Neurospora crassa NCU05293 (Ribosomal RNA-processing protein 8)

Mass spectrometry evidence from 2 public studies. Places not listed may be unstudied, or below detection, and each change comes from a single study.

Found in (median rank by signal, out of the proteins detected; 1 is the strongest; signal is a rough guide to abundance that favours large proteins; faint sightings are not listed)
• cultured cells [no. 1500 of 2800 (1 study)]
• mycelium [no. 2100 of 3600 (1 study)]
• conidia [no. 2200 of 3600 (1 study)]